== NKAP NF-kappa-B-activating protein in Homo sapiens ==

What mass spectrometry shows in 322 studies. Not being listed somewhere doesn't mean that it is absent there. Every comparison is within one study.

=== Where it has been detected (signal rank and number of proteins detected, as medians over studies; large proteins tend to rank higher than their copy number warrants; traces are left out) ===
Flp-In T-REx 293 cells  rank 1100 of 8300 (1 study)
MelJuSo cells  rank 1500 of 6700 (1 study)
pancreatic cancer cells  rank 2000 of 5900 (2 studies, 1500 to 2500)
K029A cells  rank 2200 of 6300 (1 study)
KBM-7 cells  rank 2500 of 7500 (1 study)
HEK293T cells  rank 2500 of 6300 (25 studies, middle half 2200 to 3200)
OCI-AML2 cells  rank 2100 of 4400 (1 study)
OPM-2 cells  rank 2800 of 8100 (1 study)
dermal fibroblasts  rank 2800 of 7500 (2 studies, 2100 to 3500)
EA.hy926 cells  rank 2800 of 7900 (2 studies, 2600 to 3100)
MFM223 and MDA-MB-231 cells  rank 2700 of 6900 (1 study)
prostate cancer organoids  rank 2800 of 7100 (1 study)
H460 cells  rank 2700 of 6500 (1 study)
HEK293 cells  rank 2800 of 6900 (31 studies, middle half 2300 to 3200)
LP-1 cells  rank 3200 of 8100 (1 study)
A673 cells  rank 2800 of 6300 (1 study)
iPSC-derived cardiomyocytes  rank 3300 of 8600 (2 studies, 2200 to 4400)
MIA PaCa-2 cells  rank 2800 of 6100 (6 studies, 2400 to 4000)
skin-derived mast cells  rank 2300 of 4100 (1 study)
KYSE-270 cells  rank 3300 of 8300 (1 study)
HAP1 cells  rank 3200 of 7100 (9 studies, middle half 3100 to 3700)
SUM159PT cells  rank 3100 of 6800 (2 studies, 2500 to 3800)
A549 cells (Homo sapiens with Simian adenovirus Y25 with Severe acute respiratory syndrome coronavirus 2)  rank 3100 of 6400 (1 study)
SW620 cells  rank 2900 of 5700 (2 studies, 2200 to 3600)
JeKo-1 cells  rank 2900 of 5500 (1 study)
mesenchymal stem cells  rank 3300 of 6800 (1 study)
RPMI-8226 cells  rank 3200 of 6200 (2 studies, 2700 to 3700)
U937 cells  rank 2900 of 4900 (3 studies, 2300 to 4500)
K562 cells  rank 3500 of 7200 (12 studies, middle half 3000 to 3900)
AGS cells  rank 3300 of 6500 (2 studies, 3300 to 3400)
A375 cells  rank 3400 of 6800 (7 studies, 1600 to 5100)
prostate cancer cells  rank 4100 of 9600 (1 study)
SW480 cells  rank 3700 of 7900 (5 studies, 2400 to 4600)
MM.1S cells  rank 3500 of 6900 (2 studies, 2900 to 4100)
A549-ACE2 cells  rank 3200 of 5700 (2 studies, 2600 to 3800)
lymphoma cell lines  rank 4000 of 9100 (1 study)
CD4+ T cells  rank 3700 of 7700 (2 studies, 2700 to 4800)
SEM cells  rank 3900 of 8100 (1 study)
T cells  rank 3100 of 5400 (1 study)
BeWo b30 cells  rank 2700 of 4000 (1 study)
QBI-293 cells  rank 3600 of 7000 (1 study)
RC-K8 cells  rank 3800 of 7800 (1 study)
A549-ACE2 cells (Homo sapiens with Severe acute respiratory syndrome coronavirus 2)  rank 3300 of 5700 (2 studies, 2800 to 3900)
SU.86.86 cells  rank 3900 of 7900 (1 study)
NCI-H2030 cells  rank 3500 of 6200 (1 study)
NALM-6 cells  rank 4000 of 8100 (1 study)
Caco-2 cells (Homo sapiens with Severe acute respiratory syndrome coronavirus 2)  rank 3200 of 5200 (1 study)
MRC-5 cells  rank 3500 of 5900 (1 study)
stem cell-derived islets  rank 3100 of 4700 (1 study)
GAMG cells  rank 3800 of 7000 (2 studies, 3600 to 4100)
THP-1 cells  rank 3700 of 6500 (2 studies, 3300 to 4100)
D283 Med cells  rank 4500 of 9600 (1 study)
Huh7 xenograft tumor (Homo sapiens with Mus musculus)  rank 3100 of 4400 (1 study)
iPSC-derived retinal pigment epithelium  rank 4000 of 7600 (1 study)
BT-20 cells  rank 4200 of 8100 (1 study)
SK-MEL-239 cells  rank 3200 of 4700 (1 study)
HMy2.C1R cells  rank 4100 of 7700 (1 study)
memory T cells  rank 3500 of 5500 (1 study)
Ramos cells  rank 3900 of 6800 (1 study)
CD8+ CAR-T cells  rank 3700 of 6400 (1 study)
A2780 cells  rank 4100 of 7600 (2 studies, 3900 to 4300)
HCCLM3 cells  rank 3600 of 5800 (1 study)
HepG2 cells  rank 4100 of 7800 (10 studies, middle half 3600 to 4700)
NCI-H929 cells  rank 4400 of 8500 (1 study)
A549 cells  rank 4100 of 7700 (10 studies, middle half 3800 to 4500)
HFFF-TERT fibroblasts (Homo sapiens with human cytomegalovirus)  rank 4100 of 7300 (1 study)
neural stem cells  rank 4400 of 8400 (2 studies, 4000 to 4800)
PANC-1 cells  rank 4100 of 7200 (4 studies, 2700 to 4500)
AML cells  rank 3800 of 6300 (2 studies, 3800 to 3900)
microglia  rank 4100 of 7200 (1 study)
NCI-H1975 cells  rank 4300 of 7900 (1 study)
SK-N-BE(2) cells  rank 3600 of 5600 (1 study)
hESC-derived organoids  rank 4100 of 7200 (1 study)
pluripotent stem cells  rank 3700 of 5600 (1 study)
MCF7 cells  rank 4300 of 7800 (9 studies, middle half 3400 to 4700)
colon organoids  rank 4300 of 7500 (1 study)
1BR3-hTERT cells  rank 4300 of 7400 (1 study)
MDA-MB-468 cells  rank 4600 of 8800 (2 studies, 4600 to 4700)
induced pluripotent stem cells  rank 4400 of 7700 (6 studies, 2700 to 5500)
Ewing sarcoma xenograft tumors (Homo sapiens with Mus musculus)  rank 3700 of 5600 (1 study)
EBC-1 cells  rank 4200 of 7100 (1 study)
trophectoderm-like cells  rank 4700 of 8600 (1 study)
T-REx-293 cells  rank 4200 of 7100 (2 studies, 3300 to 5200)
Merkel cell carcinoma xenograft tumor (Homo sapiens with Mus musculus)  rank 5200 of 11000 (1 study)
naive T cells  rank 3700 of 5400 (1 study)
MDA-MB-231 cells  rank 4500 of 8000 (6 studies, 3900 to 5300)
Jurkat cells  rank 4400 of 7500 (7 studies, 2800 to 5100)
HCT116 cells  rank 4300 of 7400 (11 studies, middle half 3900 to 4600)
iPSC-derived neuronal cells  rank 4400 of 7600 (1 study)
A431 cells  rank 4500 of 8000 (2 studies, 4100 to 5000)
induced neurons  rank 4400 of 7600 (3 studies, 4400 to 6400)
induced hepatocytes  rank 3900 of 5900 (1 study)
OV231 cells  rank 4300 of 7200 (1 study)
colorectal cancer organoids  rank 4100 of 6200 (1 study)
OVCAR-3 cells  rank 4800 of 8700 (2 studies, 4400 to 5200)
SH-SY5Y cells  rank 4700 of 8400 (7 studies, 2600 to 5600)
HaCaT cells (Homo sapiens with Human alphaherpesvirus 1)  rank 4000 of 5800 (1 study)
cerebral organoids  rank 4500 of 7300 (2 studies, 4200 to 4800)
Flp-In 293 cells  rank 4600 of 7700 (1 study)
KM12 cells  rank 4300 of 6700 (1 study)
Huh7 cells  rank 4500 of 7500 (6 studies, 3400 to 5900)
Calu-3 cells (Homo sapiens with Severe acute respiratory syndrome coronavirus 2)  rank 4600 of 7400 (1 study)
T24 cells  rank 4700 of 7700 (2 studies, 3800 to 5500)
head and neck squamous cell carcinoma tumor  rank 5100 of 9200 (1 study)
LPS141 cells  rank 4300 of 6600 (1 study)
DLD-1 cells  rank 5100 of 8900 (3 studies, 1800 to 5600)
HT-1080 cells  rank 4900 of 8200 (1 study)
embryoid bodies  rank 4600 of 7200 (1 study)
COR-L24 cells  rank 4900 of 8500 (1 study)
A549 cells (Homo sapiens with Influenza A virus)  rank 5000 of 8800 (2 studies, 4600 to 5500)
mobilized peripheral blood CD34+ cells  rank 4900 of 8300 (1 study)
lung tumor  rank 4400 of 6800 (2 studies, 4400 to 4500)
HFFF-TERT fibroblasts (Homo sapiens with Human betaherpesvirus 5)  rank 4800 of 7800 (1 study)
embryonic stem cells  rank 5100 of 9000 (3 studies, 3800 to 5700)
MV4-11 cells  rank 4900 of 8100 (2 studies, 4400 to 5400)
leukemic stem/progenitor cells  rank 4800 of 7800 (1 study)
PC-3 cells  rank 4700 of 7600 (3 studies, 4700 to 4900)
HMC3 cells  rank 4900 of 8100 (2 studies)
fibroblasts  rank 4800 of 7600 (1 study)
293T cells  rank 4800 of 7600 (1 study)
BT-549 cells  rank 4800 of 7500 (1 study)
T-ALL cells  rank 4800 of 7500 (1 study)
293T cells (Homo sapiens with Severe acute respiratory syndrome coronavirus 2)  rank 4800 of 7600 (1 study)
RCC4 cells  rank 4400 of 6300 (1 study)
iPSC-derived neurons  rank 5000 of 8200 (2 studies, 4600 to 5400)
iPSC-derived cardiac cells  rank 4600 of 6800 (1 study)
RKO cells  rank 4700 of 7100 (4 studies, 3600 to 5100)
Ishikawa cells  rank 4600 of 6800 (1 study)
LS1034 cells  rank 4900 of 7900 (1 study)
gastric cancer cell lines  rank 4800 of 7500 (1 study)
SK-MEL-28 cells  rank 5800 of 11000 (1 study)
MD55A3 cells  rank 4900 of 7700 (1 study)
CD34+ hematopoietic stem/progenitor cells  rank 4700 of 7000 (1 study)
LM2 cells  rank 4800 of 7100 (1 study)
AsPC-1 cells  rank 4600 of 6700 (1 study)
WM239A cells  rank 4900 of 7200 (1 study)
OV81.2 cells  rank 4900 of 7200 (1 study)
HaCaT cells  rank 5500 of 9000 (2 studies, 4800 to 6100)
MCF7 and T47D cells  rank 5000 of 7400 (1 study)
HEK293 Flp-In cells  rank 5300 of 8400 (1 study)
NCI-H1568 cells  rank 4900 of 7200 (1 study)
SK-MEL-2 cells  rank 5200 of 8000 (1 study)
SW1463 cells  rank 5500 of 8600 (1 study)
U2OS cells  rank 5300 of 8000 (3 studies, 3900 to 5400)
TT cells  rank 5400 of 8100 (1 study)
Huh7 cells (Homo sapiens with Severe acute respiratory syndrome coronavirus 2)  rank 5200 of 7600 (1 study)
ovarian tumor  rank 5700 of 8900 (1 study)
OCI-Ly1 cells  rank 5400 of 7900 (1 study)
colorectal tumor  rank 5500 of 8000 (2 studies, 4200 to 6800)
cultured cancer cells  rank 5600 of 8300 (1 study)
iPSC-derived neural cells  rank 5600 of 8300 (1 study)
PSN1 cells  rank 5900 of 8900 (1 study)
JJN-3 cells  rank 5800 of 8400 (1 study)
SNU-C5 cells (Homo sapiens with Escherichia coli)  rank 6100 of 9100 (1 study)
IMR-90 cells  rank 6100 of 8800 (1 study)
foreskin fibroblasts  rank 6100 of 9000 (1 study)
lung  rank 6600 of 9800 (2 studies, 5900 to 7200)
NCI-H660 cells  rank 6600 of 9500 (1 study)

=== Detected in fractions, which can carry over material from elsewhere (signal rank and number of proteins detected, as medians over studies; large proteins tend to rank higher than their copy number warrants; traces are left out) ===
K562 cells, lysosomal insoluble fraction  rank 280 of 3600 (1 study)
HEK293 cells, polysome fractions 11-20  rank 290 of 2300 (1 study)
K562 cells, lysosomes  rank 380 of 3700 (1 study)
HEK293F cells, nucleus  rank 720 of 5100 (1 study)
HAP1 cells, nucleus  rank 610 of 2100 (1 study)
HEK293 cells, polysome fractions 9-10  rank 790 of 2900 (1 study)
HEK293 cells, chromatin  rank 1100 of 4500 (1 study)

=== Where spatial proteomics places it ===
nucleus  NCI-H2009 cells, Flp-In 293 cells, HEK293 cells, CFBE41o- cells

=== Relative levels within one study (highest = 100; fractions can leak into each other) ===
A375 cells 100, SK-MEL-1 cells 90, G-361 cells 67, SK-MEL-3 cells 47, down to SH-4 cells 35
KYSE-270 cells 100, SU.86.86 cells 69, COR-L24 cells 42, TT cells 26
HEK293T cells 100, Jurkat cells 52, SK-N-AS cells 30, CAL-33 cells 27
HEK293T cells 100, HCT116 cells 36, RPE1 cells 26, U2OS cells 23
SNU-182 cells 100, HLE cells 57, HepG2 cells 40, HLF cells 38, down to Hep3B cells 18
MIA PaCa-2 cells 100, PANC-1 cells 97, AsPC-1 cells 27, SW1990 cells 11, down to HPAC cells 7
HEK293 cells 100, MCF7 cells 49, GAMG cells 48, Jurkat cells 36, down to HepG2 cells 6
SNU-182 cells 100, HLE cells 57, PH5CM-LTb1 cells 44, HepG2 cells 40, down to Hep3B cells 18
K562 cells 100, NOMO-1 cells 57, MOLM-16 cells 47

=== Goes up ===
3D culture vs 2D adherent culture, control shGFP cells [human A673 Ewing sarcoma cells]: 1.3x (n=3)
triciribine (6 h) vs DMSO (6 h) [human ALL-SIL T-cell acute lymphoblastic leukemia cells]: 1.3x (n=4)
interferon gamma (600 ng/ml, 48 h) vs DMSO vehicle control [colorectal cancer patient-derived organoid cells expanded in culture]: 1.5x (n=3)
FBL knockdown vs scrambled control, 48 h [cultured human cells]: 1.5x (n=3)
FBL knockdown vs scrambled control, 96 h [cultured human cells]: 1.5x (n=3)
5 µM FRB56 vs untreated [patient-derived GNS166 glioma stem cells cultured as adherent neural stem cell cultures]: 2x (n=4)
MRPS27 knockout vs wild type [human HEK293 cells]: 1.6x (n=4)
MLN4924 vs DMSO in complete medium [human HEK293T cells]: 2x (n=4)
MLN4924 vs DMSO in cysteine-free medium [human HEK293T cells]: 2.2x (n=4)
50 µM mitragynine (24 h) vs DMSO vehicle [human HT-29 colorectal adenocarcinoma cells]: 2.7x (n=5)
Ngn2-induced neurons (18 days) vs hiPSCs [human hiPSC-derived Ngn2-induced neurons vs human hiPSCs]: 3.2x (n=2)
day 4 vs day 0 of neuronal differentiation [H9 human embryonic stem cells differentiating into induced neurons by NGN2 induction]: 1.3x (n=2)
day 6 vs day 0 of neuronal differentiation [H9 human embryonic stem cells differentiating into induced neurons by NGN2 induction]: 1.5x (n=2)
day 28 of neuronal differentiation vs undifferentiated iPSCs [human KOLF2.1J iPSCs differentiated into neurons in culture]: 1.7x (n=5)
day 5 vs day 0 of doxycycline-induced NGN3 differentiation [human NGN3-inducible iPSC-derived neurons (NGN3m line) differentiated in culture]: quantified only in Day 5 (n=3)
day 7 of differentiation vs day 0 iPSCs [human Ff-I01 iPSCs differentiated into hepatocyte-like cells in 2D culture]: 1.7x (n=3)
day 9 of differentiation vs day 0 iPSCs [human Ff-I01 iPSCs differentiated into hepatocyte-like cells in 2D culture]: 1.4x (n=3)
triciribine (24 h) vs DMSO (24 h) [human KASUMI-10 acute lymphoblastic leukemia cells]: 1.3x (n=4)
compound T (48 h) vs DMSO [human LNCaP cells]: 2x (n=3)
STARD7 shRNA knockdown vs control shRNA [human MCF7 breast cancer cells]: 1.9x (n=3)
long-term estrogen-deprived (LTED) vs parental, both serum-starved and unstimulated [human MCF7 breast cancer cells]: 1.9x (n=3)
tamoxifen-resistant (TAMR) vs parental, both serum-starved and unstimulated [human MCF7 breast cancer cells]: 1.8x (n=3)
long-term estrogen-deprived (LTED) cells in their own estrogen-free medium vs parental cells in normal medium [human MCF7 breast cancer cells]: 1.7x (n=3)
tamoxifen-resistant (TAMR) cells with 4-hydroxytamoxifen vs parental cells in normal medium [human MCF7 breast cancer cells]: 1.6x (n=3)
long-term estrogen deprivation vs parental regular medium [human MCF7 breast cancer cells]: 1.6x (n=3)
compound T (48 h) vs DMSO [human PC3 cells]: 1.6x (n=3)
day 8 vs day 0 of neuronal induction, 3D culture [human ReNcell neural stem cells differentiated into neurons]: 2x (n=2)
day 18 vs day 0 of neuronal induction, 3D culture [human ReNcell neural stem cells differentiated into neurons]: 2.7x (n=2)
differentiated vs undifferentiated, wild type [human SH-SY5Y neuroblastoma cells]: 1.6x (n=3)
500 nM decitabine vs untreated [human SKOV3-IP1 ovarian cancer cells]: 1.8x (n=3)

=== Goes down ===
osteogenic induction for 14 days vs growth medium (day 0), mock control cells [human ASC/TERT1 adipose-derived mesenchymal stem cells carrying an empty vector]: 3x (n=3)
osteogenic induction for 14 days vs growth medium (day 0), control shRNA cells [human ASC/TERT1 adipose-derived mesenchymal stem cells carrying a control shRNA vector]: 2.1x (n=3)
EBV infection (14 days) vs uninfected [primary B cells isolated from human peripheral blood and cultured]: 1.4x (n=3)
cortical organoids (IDMA medium) vs undifferentiated iPSCs [10-week cortical organoids differentiated from human induced pluripotent stem cells vs human induced pluripotent stem cells (UCLiOO017-A-1 line)]: quantified only in iPSC (n=3)
cycloheximide (100 µg/ml, 24 h) vs DMSO [human HEK293 cells]: 1.3x (n=3)
NDUFA8 knockout vs wild type [human HEK293T cells]: 1.5x (n=3)
MERS-CoV infection (24 h) vs mock [human Huh7 hepatoma cells]: 3.5x (n=3)
day 8 vs day 0 of neuronal differentiation [H9 human embryonic stem cells differentiating into induced neurons by NGN2 induction]: 2x (n=2)
day 10 vs day 0 of neuronal differentiation [H9 human embryonic stem cells differentiating into induced neurons by NGN2 induction]: 2.5x (n=2)
iPSC 201B7 vs parental dermal fibroblasts [human induced pluripotent stem cells 201B7 vs human dermal fibroblasts HDF1388 in culture]: 3.4x (n=3)
ATP6V1E1 knockdown vs non-targeting control [lysosomes isolated by Lyso-IP from human K562 CRISPRi cells (total lysosomal extract)]: 2.8x (n=3)
imatinib-resistant ImR vs parental K562, both drug-free [human K562 chronic myeloid leukemia cells and their imatinib-resistant derivative ImR]: 1.6x (n=4)
RUNX1 depletion vs control [RNA-crosslinked protein interphase (OOPS) from human KU812 cells]: 1.4x (n=3)
palbociclib (7 days) vs DMSO, in serum-containing medium [human MDA-MB-231 breast cancer cells]: 1.7x (n=2)
palbociclib (7 days) vs DMSO, serum-free medium for the last 24 h [human MDA-MB-231 breast cancer cells]: 1.5x (n=3)
10 µM TCBPS vs DMSO (8 days) [in vitro differentiated human SGBS adipocytes]: 1.5x (n=4)
olaparib vs DMSO, both ARH3 knockout with 90 min H2O2 [chromatin fraction of human U2OS ARH3 knockout cells]: 1.6x (n=4)

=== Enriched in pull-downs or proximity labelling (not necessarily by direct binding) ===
HA-SARS-CoV-2 NSP6 pull-down vs control pull-down [anti-HA pull-downs from human A549 cells expressing HA-tagged viral proteins]: 3.5x (n=4)
GFP-TAF2-IDR pull-down vs control pull-down [anti-GFP pull-downs from human cultured cells]: 2.1x (n=4)
XRN1 pull-down vs GFP pull-down, Sindbis virus-infected [immunoprecipitates from cultured human cells]: quantified only in XRN1 SINV (n=3)
BirA*-ARGLU1 pull-down vs BirA* alone, both vehicle-treated [BioID streptavidin pull-downs of BirA*-ARGLU1 from human Flp-In T-REx 293 cells vs streptavidin pull-downs of BirA* control from human Flp-In T-REx 293 cells]: quantified only in ARGLU1 vehicle (n=2)
UXT BioID vs EGFP BioID, with FBS [streptavidin pull-downs of BioID-labelled proteins from human Flp-In T-REx 293 cells]: 2.5x (n=3)
UXT BioID vs EGFP BioID, starvation [streptavidin pull-downs of BioID-labelled proteins from human Flp-In T-REx 293 cells]: 3.5x (n=3)
METTL3-BirA* (C-terminal) pull-down vs BirA* alone [streptavidin BioID pull-downs from human HEK293 T-REx Flp-In cells]: 3.3x (n=4)
METTL3-BirA* (C-terminal) pull-down vs NLS-BirA* [streptavidin BioID pull-downs from human HEK293 T-REx Flp-In cells]: 2.5x (n=4)
BirA*-METTL3 (N-terminal) pull-down vs BirA* alone [streptavidin BioID pull-downs from human HEK293 T-REx Flp-In cells]: 2.5x (n=4)
full-length RNPS1-TurboID vs NLS-TurboID control [streptavidin pull-downs of biotinylated proteins from human HEK293 Flp-In T-REx cells expressing FLAG-TurboID constructs]: quantified only in RNPS1 full-length (n=4)
RNPS1 C-terminal deletion-TurboID vs NLS-TurboID control [streptavidin pull-downs of biotinylated proteins from human HEK293 Flp-In T-REx cells expressing FLAG-TurboID constructs]: quantified only in RNPS1 DelC (n=4)
full-length RNPS1-UltraID vs NLS-UltraID control [streptavidin pull-downs of biotinylated proteins from human HEK293 Flp-In T-REx cells expressing Myc-UltraID constructs]: quantified only in RNPS1 full-length (n=4)
RIPK2-miniTurbo pull-down vs GFP-miniTurbo, both DMSO [streptavidin pull-downs of miniTurbo proximity labelling in human Flp-In T-REx 293 cells]: 2.6x (n=3)
AMP-Rlig1 pull-down vs bead control, unstressed cells [pull-downs with recombinant AMP-Rlig1 from lysates of human HEK293 Rlig1-knockout cells vs pull-downs with beads alone from lysates of human HEK293 Rlig1-knockout cells]: quantified only in AMP-Rlig1 (n=3)
K57A-Rlig1 pull-down vs bead control, unstressed cells [pull-downs with recombinant K57A-Rlig1 from lysates of human HEK293 Rlig1-knockout cells vs pull-downs with beads alone from lysates of human HEK293 Rlig1-knockout cells]: quantified only in K57A-Rlig1 (n=3)
AMP-Rlig1 pull-down vs bead control, menadione-treated cells [pull-downs with recombinant AMP-Rlig1 from lysates of human HEK293 Rlig1-knockout cells vs pull-downs with beads alone from lysates of human HEK293 Rlig1-knockout cells]: quantified only in AMP-Rlig1 (n=3)
K57A-Rlig1 pull-down vs bead control, menadione-treated cells [pull-downs with recombinant K57A-Rlig1 from lysates of human HEK293 Rlig1-knockout cells vs pull-downs with beads alone from lysates of human HEK293 Rlig1-knockout cells]: quantified only in K57A-Rlig1 (n=3)
organic solvent extraction followed by Ti4+-IMAC capture vs total cell lysate [human 293T cells]: 30x (n=3)
organic solvent extraction of cross-linked nucleic acid-protein complexes vs total cell lysate [human 293T cells]: 7.2x (n=3)
GFP-PP1-NIPP1 pull-down vs GFP alone [anti-GFP pull-downs from human HEK293T cells]: 2.4x (n=3)
anti-AAK1 IP from wild-type vs AAK1 knockout cells [anti-AAK1 immunoprecipitates from human hTERT RPE1 cells]: 4.2x (n=4)
anti-PCGF6 pull-down vs rabbit IgG, DMSO-treated cells [RIME pull-downs from human OCI-Ly7 lymphoma cells]: quantified only in PCGF6 DMSO (n=4)
poly(I:C) vs poly(C) [nucleic acid affinity pull-downs from lysates of human THP-1 cells]: 2.5x (n=4)

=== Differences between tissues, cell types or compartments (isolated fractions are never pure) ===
nucleus vs cytosol, resting cells [Homo sapiens CD4+ T cells]: 3.1x higher (n=3)
nucleus vs cytoplasm in mock-infected cells [Homo sapiens cultured cells]: quantified only in mock nucleus (n=4)
foreskin fibroblasts vs HS980 embryonic stem cells [Homo sapiens]: 1.6x lower (n=3)
nuclear vs cytoplasmic fraction, mock-infected [Homo sapiens foreskin fibroblasts]: 7x higher (n=3)
nuclear fraction vs cytoplasmic fraction [Homo sapiens HEK293F cells]: 20x higher (n=4)
nucleus vs cytosol [human neural stem cells]: 2x higher (n=4)

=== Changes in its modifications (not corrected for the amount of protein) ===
K112 acetylation (Q8N5F7): HDAC3 knockout with catalytically inactive HDAC3 vs wild type [human HAP1 cells]: 1.4x higher (n=3)
S149 phosphorylation (Q8N5F7): activation for 6 h vs unstimulated [human Jurkat T cells]: 1.5x lower (n=3)
S149 phosphorylation (Q8N5F7): 2 µM rosiglitazone vs solvent control [differentiated human SGBS adipocytes at day 12]: 2.1x higher (n=4)
S149 phosphorylation (Q8N5F7): 10 µM ALGERNON (72 h) vs untreated [human U251 glioblastoma cells]: 1.7x lower (n=4)
S157 phosphorylation (Q8N5F7): kinase-dead DYRK1A(K188R)-SFB vs wild-type DYRK1A-SFB overexpression [human RPE-1 retinal pigment epithelial cells]: 1.6x higher (n=4)
S157 phosphorylation (Q8N5F7): LB-100 (4 µM, 12 h) vs untreated [human SW-480 colorectal adenocarcinoma cells]: 2x lower (n=4)
S157 and/or T161 phosphorylation (Q8N5F7): vvDD-IL2 vaccinia virus infection vs mock [human PANC-1 pancreatic carcinoma cells]: 1.5x lower (n=4)
S178 phosphorylation (Q8N5F7): MRTX1257 (72 h) vs DMSO [human NCI-H358 lung cancer cells]: 1.5x lower (n=4)
S178 phosphorylation (Q8N5F7): vvDD-IL2 vaccinia virus infection vs mock [human PANC-1 pancreatic carcinoma cells]: 1.9x lower (n=4)
S27 phosphorylation (Q8N5F7): activation for 6 h vs unstimulated [human Jurkat T cells]: 3x higher (n=3)
S27 phosphorylation (Q8N5F7): activation for 18 h vs unstimulated [human Jurkat T cells]: 4.1x lower (n=3)
S375 phosphorylation (Q8N5F7): additional 10% serum (10 min) vs untreated [human SU-DHL-4 cells]: 2.3x higher (n=4)
S7 phosphorylation (Q8N5F7): 10% serum (10 min) vs untreated [human HepG2 cells]: 22x lower (n=4)
S74 phosphorylation (Q8N5F7): MRTX1257 (24 h) vs DMSO [human MIA PaCa-2 pancreatic cancer cells]: 1.5x lower (n=4)
S80 and/or S85 phosphorylation (Q8N5F7): vvDD-IL2 vaccinia virus infection vs mock [human PANC-1 pancreatic carcinoma cells]: 1.7x higher (n=4)
S9 phosphorylation (Q8N5F7): MRTX1257 (72 h) vs DMSO [human NCI-H358 lung cancer cells]: 1.5x lower (n=4)
S9 phosphorylation (Q8N5F7): 10% serum (10 min) vs untreated [human HepG2 cells]: 16x lower (n=4)
S9 phosphorylation (Q8N5F7): okadaic acid vs untreated [human retinal pigment epithelial cells]: 1.6x lower (n=3)
S9 phosphorylation (Q8N5F7): LB-100 (4 µM, 12 h) vs untreated [human SW-480 colorectal adenocarcinoma cells]: 1.7x lower (n=4)
T161 phosphorylation (Q8N5F7): LB-100 (4 µM, 12 h) vs untreated [human SW-480 colorectal adenocarcinoma cells]: 2x lower (n=4)
T177 phosphorylation (Q8N5F7): vvDD-IL2 vaccinia virus infection vs mock [human PANC-1 pancreatic carcinoma cells]: 1.6x lower (n=4)